# LAMB1 (Laminin subunit beta-1), Homo sapiens (entries 1 to 275 of 1103)

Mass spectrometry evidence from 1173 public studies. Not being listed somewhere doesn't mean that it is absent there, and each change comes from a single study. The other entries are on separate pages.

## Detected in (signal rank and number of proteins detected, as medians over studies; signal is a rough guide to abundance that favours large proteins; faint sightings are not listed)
- midbrain organoids — no. 9 of 6300 (1 study)
- choroid plexus organoids — no. 39 of 6300 (1 study)
- cardiac organoids — no. 35 of 3400 (1 study)
- decidua — no. 32 of 1900 (1 study)
- SF188 cells — no. 52 of 2800 (1 study)
- synovial membrane — no. 83 of 7000 (1 study)
- iris — no. 53 of 2800 (1 study)
- pancreatic neuroendocrine neoplasm — no. 87 of 7000 (1 study)
- hepatocyte-like cells — no. 68 of 3300 (1 study)
- placental villi (Homo sapiens with Zika virus) — no. 68 of 3200 (1 study)
- hepatic progenitor cells — no. 70 of 3400 (1 study)
- placental villi — no. 70 of 3200 (1 study)
- cardiac microtissues — no. 67 of 2800 (1 study)
- iPSC-derived retinal pigment epithelium — no. 120 of 7600 (1 study)
- ovarian carcinoma — no. 88 of 4400 (1 study)
- lens capsule — no. 34 of 680 (2 studies, 20 to 49)
- vestibular schwannoma — no. 31 of 530 (1 study)
- cerebral organoids — no. 120 of 6800 (5 studies, 24 to 2300)
- fibroblasts (Homo sapiens with Human betaherpesvirus 5) — no. 130 of 6900 (1 study)
- embryo — no. 56 of 1200 (1 study)
- BeWo b30 cells — no. 110 of 4000 (1 study)
- ovarian clear cell carcinoma cells — no. 130 of 6100 (1 study)
- lentoid bodies — no. 160 of 8700 (1 study)
- iPSC-derived cardioids — no. 120 of 4600 (1 study)
- tumor — no. 150 of 6200 (1 study)
- prostate tumor xenograft — no. 76 of 1500 (1 study)
- retinal pigment epithelium — no. 170 of 7100 (1 study)
- RH36 cells — no. 130 of 4300 (1 study)
- endometrial organoids — no. 66 of 1100 (1 study)
- mesangial cells — no. 180 of 6800 (1 study)
- pleura — no. 170 of 5500 (1 study)
- renal proximal tubular epithelial cells — no. 200 of 7500 (1 study)
- renal proximal tubular epithelial cells (Homo sapiens with BK polyomavirus) — no. 200 of 7500 (1 study)
- kidney tubulointerstitium — no. 200 of 6800 (1 study)
- HK-2 cells (Homo sapiens with Severe acute respiratory syndrome coronavirus 2) — no. 160 of 4300 (1 study)
- embryoid bodies — no. 210 of 7200 (1 study)
- trigeminal ganglion — no. 120 of 2300 (1 study)
- craniopharyngioma — no. 160 of 3600 (1 study)
- 3D bone model — no. 150 of 3300 (1 study)
- 1BR3-hTERT cells — no. 230 of 7400 (1 study)
- SW1710 cells — no. 140 of 2500 (1 study)
- iPSC-derived astrocytes (Homo sapiens with JC polyomavirus) — no. 240 of 7600 (1 study)
- placenta barrier model — no. 240 of 7000 (1 study)
- astrocytes (Homo sapiens with Severe acute respiratory syndrome coronavirus 2) — no. 220 of 5600 (1 study)
- visceral adipose tissue — no. 150 of 2300 (3 studies, 120 to 190)
- astrocytes (Homo sapiens with Human immunodeficiency virus 1 with Severe acute respiratory syndrome coronavirus 2) — no. 230 of 5600 (1 study)
- proximal tubular epithelial cells — no. 250 of 6400 (1 study)
- exocrine pancreas parenchyma — no. 160 of 2500 (1 study)
- CHME3 cells — no. 200 of 3800 (1 study)
- thyroid gland — no. 210 of 4100 (2 studies, 120 to 310)
- umbilical artery — no. 76 of 500 (1 study)
- HFFF2 cells — no. 280 of 6700 (1 study)
- sural nerve — no. 110 of 920 (1 study)
- iPSC-derived endothelial cells — no. 290 of 6700 (1 study)
- chorionic villi — no. 120 of 1100 (2 studies, 67 to 180)
- valve interstitial cells — no. 320 of 7600 (1 study)
- cortical neurons — no. 170 of 2200 (1 study)
- liver metastasis — no. 310 of 7000 (1 study)
- pericytes (Homo sapiens with Severe acute respiratory syndrome coronavirus 2) — no. 300 of 6500 (1 study)
- iPSC-derived astrocytes — no. 310 of 6800 (4 studies, 67 to 980)
- SGBS preadipocytes — no. 190 of 2600 (1 study)
- colon organoids — no. 260 of 4800 (2 studies, 81 to 450)
- lymph node perfusate — no. 150 of 1500 (1 study)
- pancreatic tumor — no. 280 of 5100 (4 studies, 130 to 350)
- Huh7 cells (Homo sapiens with Severe acute respiratory syndrome coronavirus 2) — no. 300 of 5900 (2 studies, 160 to 450)
- pancreatic islets — no. 300 of 5800 (2 studies, 220 to 380)
- Hs 578T cells — no. 300 of 5600 (2 studies, 180 to 420)
- endothelial colony forming cells — no. 370 of 8300 (1 study)
- medulloblastoma tumor — no. 370 of 8300 (1 study)
- osteoblasts — no. 350 of 7100 (1 study)
- adipocytes — no. 260 of 3700 (2 studies, 230 to 290)
- thoracic aorta — no. 360 of 6800 (1 study)
- peripheral nerve — no. 94 of 450 (1 study)
- kidney tubular epithelial cells — no. 430 of 9200 (1 study)
- myospheres — no. 220 of 2500 (1 study)
- HFFF-TERT fibroblasts (Homo sapiens with human cytomegalovirus) — no. 340 of 5800 (1 study)
- iPSC-derived cardiomyocyte differentiation culture — no. 300 of 4400 (1 study)
- Huh7 cells (Homo sapiens with SARS coronavirus) — no. 370 of 6500 (1 study)
- internal thoracic artery endothelial cells — no. 270 of 3000 (1 study)
- RD cells (Homo sapiens with Enterovirus A71) — no. 250 of 2600 (1 study)
- pericytes (Homo sapiens with Human immunodeficiency virus 1 with Severe acute respiratory syndrome coronavirus 2) — no. 400 of 6500 (1 study)
- medulloblastoma — no. 440 of 7700 (2 studies, 350 to 520)
- left atrial appendage — no. 230 of 2200 (1 study)
- HBLAK cells — no. 250 of 2400 (1 study)
- trophoblast stem cells — no. 370 of 5200 (2 studies, 350 to 390)
- HSMM-C3 cells — no. 330 of 4100 (1 study)
- EA.hy926 cells — no. 470 of 7900 (2 studies, 300 to 650)
- blood outgrowth endothelial cells — no. 500 of 8300 (1 study)
- fibroblasts (Homo sapiens with Murine respirovirus) — no. 470 of 7300 (1 study)
- N/TERT-1 keratinocytes — no. 470 of 6900 (1 study)
- brain microvascular endothelial cells — no. 400 of 4900 (5 studies, 310 to 1100)
- BT-549 cells — no. 440 of 5900 (4 studies, 160 to 1000)
- pancreatic tumor stroma — no. 250 of 1900 (1 study)
- MD55A3 cells — no. 510 of 7700 (1 study)
- pancreatic stroma — no. 260 of 2000 (1 study)
- uterosacral ligament — no. 170 of 870 (1 study)
- A549-hACE2 cells — no. 480 of 6700 (1 study)
- hTERT RPE-1 cells — no. 490 of 7100 (3 studies, 480 to 1800)
- lymph node — no. 260 of 2000 (1 study)
- SK-N-SH cells (Homo sapiens with Severe acute respiratory syndrome coronavirus 2) — no. 400 of 4600 (1 study)
- pancreatic duct-like organoids — no. 430 of 5200 (2 studies, 230 to 620)
- HFFF-TERT fibroblasts — no. 500 of 6900 (2 studies, 220 to 780)
- colon submucosa/wall — no. 330 of 3000 (1 study)
- SCC13 cells — no. 400 of 4400 (1 study)
- naive pluripotent stem cells — no. 400 of 4300 (1 study)
- A549-hACE2 cells (Homo sapiens with Severe acute respiratory syndrome coronavirus 2) — no. 500 of 6700 (1 study)
- giant cell tumor of bone cells — no. 520 of 7000 (1 study)
- mammary gland — no. 200 of 950 (1 study)
- pericytes — no. 520 of 6500 (1 study)
- subcutaneous adipose tissue — no. 360 of 3100 (4 studies, 190 to 670)
- HFFF-TERT fibroblasts (Homo sapiens with Vaccinia virus) — no. 540 of 6900 (2 studies, 260 to 830)
- BT40 cells — no. 440 of 4600 (1 study)
- osteosarcoma cells — no. 550 of 7100 (1 study)
- induced hepatocytes — no. 500 of 5900 (1 study)
- SNU-423 cells — no. 530 of 6600 (1 study)
- cholangiocytes — no. 570 of 7500 (1 study)
- HLE-B3 cells — no. 450 of 4600 (1 study)
- DKFZ-BT66 cells — no. 500 of 5700 (1 study)
- HFFF2 cells (Homo sapiens with Human betaherpesvirus 5) — no. 550 of 6800 (1 study)
- paraganglioma — no. 390 of 3500 (1 study)
- Huh7 cells (Homo sapiens with MERS coronavirus) — no. 560 of 6900 (1 study)
- hepatic stellate cells — no. 540 of 6400 (1 study)
- nasal mucosa — no. 330 of 2400 (2 studies, 130 to 530)
- adrenal gland — no. 540 of 6300 (3 studies, 270 to 1400)
- heart left ventricle — no. 380 of 3100 (5 studies, 280 to 500)
- left ventricle — no. 480 of 5000 (5 studies, 260 to 950)
- aortic endothelial cells — no. 540 of 6100 (2 studies, 260 to 820)
- HFFF-TERT fibroblasts (Homo sapiens with Human betaherpesvirus 5) — no. 600 of 7000 (2 studies, 570 to 620)
- Hep3B2.1-7 cells — no. 590 of 6600 (1 study)
- BT-20 cells — no. 660 of 8100 (1 study)
- endothelial cells — no. 380 of 2700 (2 studies, 160 to 610)
- breast — no. 380 of 2600 (5 studies, 270 to 590)
- lymph — no. 120 of 250 (1 study)
- liver sinusoidal endothelial cells — no. 620 of 6800 (1 study)
- kidney cortex — no. 510 of 4600 (2 studies, 360 to 660)
- bone marrow mesenchymal stem cells — no. 560 of 5500 (2 studies, 320 to 810)
- interventricular septum — no. 570 of 5400 (1 study)
- appendix — no. 340 of 2000 (1 study)
- Caco-2 cells (Homo sapiens with Severe acute respiratory syndrome coronavirus 2) — no. 550 of 5100 (4 studies, 490 to 1100)
- tubulointerstitium — no. 280 of 1300 (1 study)
- breast lobules — no. 230 of 900 (1 study)
- RD cells — no. 690 of 7700 (2 studies, 78 to 1300)
- bone marrow stromal stem cells — no. 480 of 3700 (1 study)
- stem cell-derived cardiomyocyte aggregates — no. 500 of 4000 (1 study)
- kidney organoids — no. 500 of 3800 (2 studies, 300 to 700)
- 1321N1 cells — no. 840 of 11000 (1 study)
- iPSC-derived cardiac cells — no. 670 of 6800 (1 study)
- SK-N-SH cells (Homo sapiens with Japanese encephalitis virus) — no. 460 of 3200 (1 study)
- iPSC-derived myoblasts — no. 630 of 5700 (1 study)
- iPSC-derived midbrain progenitor cells — no. 690 of 6700 (1 study)
- KYSE-270 cells — no. 760 of 8300 (1 study)
- amnion — no. 390 of 2100 (1 study)
- heart — no. 440 of 2800 (5 studies, 320 to 1200)
- 1411H cells — no. 390 of 2100 (1 study)
- amniotic fluid cells — no. 360 of 1800 (3 studies, 320 to 1100)
- AC16 cells (Homo sapiens with Severe acute respiratory syndrome coronavirus 2) — no. 560 of 4400 (1 study)
- liver endothelial cells — no. 790 of 8400 (1 study)
- H4 cells — no. 620 of 5100 (1 study)
- hESC-derived organoids — no. 730 of 7200 (1 study)
- MEL202 R625G-DEG cells — no. 780 of 7900 (1 study)
- kidney — no. 490 of 3100 (8 studies, middle half 360 to 760)
- intestinal organoid monolayers (Homo sapiens with microbial community) — no. 710 of 6300 (1 study)
- cervical squamous cell carcinoma cells — no. 710 of 6300 (1 study)
- left ventricle myocardium — no. 460 of 2700 (3 studies, 320 to 460)
- GSC456 glioblastoma stem cells — no. 750 of 7000 (1 study)
- iPSC-derived cardiomyocytes — no. 610 of 4600 (8 studies, middle half 460 to 920)
- thyroid — no. 400 of 1900 (3 studies, 240 to 990)
- ChiPS4 cells — no. 560 of 3900 (1 study)
- OKF6/TERT1 cells — no. 580 of 4100 (1 study)
- cardiac endothelial cells — no. 830 of 8400 (1 study)
- HUVEC — no. 710 of 6000 (7 studies, 240 to 1300)
- lung microvascular endothelial cells — no. 620 of 4600 (1 study)
- SK-N-SH cells (Homo sapiens with West Nile virus) — no. 520 of 3200 (1 study)
- lung adenocarcinoma cells — no. 690 of 5600 (3 studies, 440 to 2600)
- HCCLM3 cells — no. 710 of 5800 (1 study)
- outer annulus fibrosus — no. 370 of 1500 (1 study)
- H226 cells — no. 540 of 3100 (1 study)
- left atrium — no. 700 of 5300 (1 study)
- mitral valve — no. 420 of 1900 (2 studies, 360 to 480)
- dermal lymphatic endothelial cells — no. 660 of 4600 (1 study)
- ECRF24 cells — no. 560 of 3300 (1 study)
- HFF-1 cells (Homo sapiens with Human betaherpesvirus 5) — no. 690 of 5100 (1 study)
- colon mucosa — no. 600 of 3700 (4 studies, 460 to 1000)
- mesenchymal stem cells — no. 680 of 4800 (4 studies, 85 to 1600)
- metastatic pancreatic ductal adenocarcinoma tumor — no. 820 of 7000 (1 study)
- A549 cells (Homo sapiens with Human adenovirus C serotype 5) — no. 740 of 5600 (1 study)
- urothelial cells (Homo sapiens with BK polyomavirus) — no. 860 of 7500 (1 study)
- glomeruli — no. 620 of 3800 (2 studies, 200 to 1000)
- lung endothelial cells — no. 920 of 8500 (1 study)
- bile duct — no. 680 of 4600 (1 study)
- urinary bladder — no. 560 of 3100 (2 studies, 280 to 830)
- placenta — no. 400 of 1600 (3 studies, 170 to 770)
- Caki-1 cells — no. 470 of 2200 (3 studies, 450 to 710)
- kidney tubules — no. 710 of 5000 (1 study)
- H9 embryonic stem cells — no. 680 of 4600 (1 study)
- WM239A cells — no. 860 of 7200 (1 study)
- urothelial cells — no. 890 of 7500 (1 study)
- right ventricle myocardium — no. 520 of 2600 (1 study)
- GAMG cells — no. 860 of 7000 (2 studies, 550 to 1200)
- ileum — no. 610 of 3500 (1 study)
- cancer-associated fibroblasts — no. 850 of 6700 (2 studies, 190 to 1500)
- TIG-3 cells — no. 840 of 6700 (1 study)
- Caki-2 cells — no. 590 of 3300 (1 study)
- myocardium — no. 550 of 2800 (1 study)
- ARPE-19 cells — no. 850 of 6600 (2 studies, 360 to 1400)
- kidney endothelial cells — no. 980 of 8500 (1 study)
- neural progenitor cells — no. 800 of 5700 (5 studies, 260 to 4900)
- BJ-5ta cells — no. 850 of 6400 (1 study)
- esophagus — no. 810 of 5800 (3 studies, 780 to 1300)
- brain endothelial cells — no. 980 of 8500 (1 study)
- pancreatic tumor epithelium — no. 600 of 3200 (1 study)
- olfactory mucosa — no. 620 of 3300 (1 study)
- SU.86.86 cells — no. 950 of 7900 (1 study)
- SK-N-SH cells — no. 620 of 3300 (1 study)
- SNU-475 cells — no. 340 of 1000 (1 study)
- glioblastoma cells — no. 870 of 6400 (5 studies, 140 to 4900)
- RPTEC/TERT1 cells — no. 630 of 3300 (2 studies, 550 to 700)
- medulla-derived Silk-Ovarioids — no. 260 of 580 (1 study)
- testis — no. 490 of 2000 (1 study)
- HMC3 cells — no. 990 of 8100 (2 studies, 860 to 1100)
- prostate cancer organoids — no. 930 of 7100 (1 study)
- HD-MB03 cells — no. 740 of 4300 (2 studies, 690 to 780)
- ACHN cells — no. 660 of 3400 (1 study)
- right atrium — no. 820 of 5200 (2 studies, 810 to 830)
- blood serum — no. 350 of 920 (2 studies, 120 to 570)
- coronary artery smooth muscle cells — no. 680 of 3600 (2 studies, 510 to 860)
- pancreatic β-like cell spheroids — no. 560 of 2400 (1 study)
- colon — no. 760 of 4300 (8 studies, middle half 520 to 1100)
- lung fibroblasts on scaffold — no. 230 of 390 (1 study)
- SUM159PT cells — no. 870 of 5600 (6 studies, 480 to 3500)
- brainstem organoids — no. 640 of 3000 (1 study)
- coronary artery — no. 350 of 880 (1 study)
- astrocytes — no. 740 of 4000 (3 studies, 180 to 1000)
- iPSC-derived podocytes — no. 690 of 3400 (1 study)
- occipital artery — no. 780 of 4200 (1 study)
- fibroblasts — no. 990 of 6800 (5 studies, 170 to 2300)
- Ewing sarcoma xenograft tumors (Homo sapiens with Mus musculus) — no. 910 of 5600 (1 study)
- menstrual blood-derived mesenchymal stem cells — no. 440 of 1300 (1 study)
- A-498 cells — no. 920 of 5300 (2 studies, 780 to 1100)
- Calu-3 cells (Homo sapiens with Severe acute respiratory syndrome coronavirus 2) — no. 1100 of 7400 (3 studies, 790 to 3600)
- SW1990 cells — no. 1100 of 7000 (1 study)
- coronary artery endothelial cells — no. 800 of 3900 (4 studies, 160 to 1100)
- KGN cells — no. 820 of 4100 (3 studies, 280 to 1900)
- inner limiting membrane — no. 330 of 670 (1 study)
- Panc 10.05 cells — no. 950 of 5500 (1 study)
- WI-38 cells — no. 650 of 2500 (1 study)
- pancreatic cancer cell lines — no. 760 of 3500 (1 study)
- NT2-D1 cells — no. 900 of 4800 (1 study)
- A375 cells — no. 990 of 5800 (15 studies, middle half 760 to 1300)
- Huh7 cells — no. 1100 of 7000 (12 studies, middle half 660 to 2000)
- skeletal muscle — no. 630 of 2300 (14 studies, middle half 390 to 730)
- cerebrospinal fluid — no. 420 of 990 (14 studies, middle half 330 to 540)
- temporal artery — no. 860 of 4200 (1 study)
- dental pulp stem cells — no. 870 of 4400 (1 study)
- Flp-In T-REx 293 cells — no. 1200 of 8300 (1 study)
- fibroblasts (Homo sapiens with human cytomegalovirus) — no. 1100 of 6600 (1 study)
- arterial media — no. 350 of 670 (1 study)
- cortex-derived Silk-Ovarioids — no. 320 of 580 (1 study)
- umbilical vein endothelial cells — no. 880 of 4100 (6 studies, 460 to 1700)
- blood plasma — no. 420 of 930 (3 studies, 120 to 430)
- pancreas — no. 710 of 2600 (7 studies, 140 to 2400)
- wound fluid — no. 380 of 750 (1 study)
- prostate tumor orthograft (Homo sapiens with Mus musculus) — no. 770 of 3100 (1 study)
- HT-1080 cells — no. 1300 of 8500 (2 studies, 1200 to 1400)
- prostate cancer cells — no. 1200 of 7100 (3 studies, 810 to 5400)
- WM-266-4 cells — no. 710 of 2500 (1 study)
- KURAMOCHI cells — no. 1000 of 5100 (1 study)
- A549 cells (Homo sapiens with Severe acute respiratory syndrome coronavirus 2) — no. 970 of 4500 (3 studies, 610 to 1900)
- tumor pericytes — no. 1100 of 5600 (1 study)
- prostate — no. 730 of 2500 (4 studies, 240 to 3000)
- NCI-H1568 cells — no. 1200 of 7200 (1 study)
- carotid atherosclerotic plaque — no. 970 of 4400 (1 study)
- right atrial appendage — no. 920 of 3900 (1 study)
- alveolar type 2 epithelial cells — no. 750 of 2600 (1 study)
- transplanted colon organoids — no. 1000 of 4700 (1 study)